**Chsy1, Carbohydrate (Chondroitin) synthase 1 (Predicted), Rattus norvegicus**

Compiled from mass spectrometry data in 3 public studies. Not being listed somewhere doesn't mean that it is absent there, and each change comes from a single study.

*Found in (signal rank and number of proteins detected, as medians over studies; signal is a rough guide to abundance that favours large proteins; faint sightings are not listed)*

- primitive heart tube	rank 3600 of 7100 (1 study)
- bone marrow mesenchymal stromal cells	rank 4400 of 7300 (1 study)
- heart primordium	rank 4700 of 7200 (1 study)

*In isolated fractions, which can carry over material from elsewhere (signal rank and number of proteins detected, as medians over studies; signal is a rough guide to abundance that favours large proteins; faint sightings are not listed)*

- L6 myoblasts, membranes	rank 360 of 6200 (1 study)

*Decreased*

- 1 day of differentiation vs undifferentiated myoblasts [membrane-enriched fraction of rat L6 myoblast cell line differentiated into myotubes]: 1.4-fold (n=3)
- 3 days of differentiation vs undifferentiated myoblasts [membrane-enriched fraction of rat L6 myoblast cell line differentiated into myotubes]: 2.7-fold (n=3)
- 7-day myotubes vs undifferentiated myoblasts [membrane-enriched fraction of rat L6 myoblast cell line differentiated into myotubes]: 5.1-fold (n=3)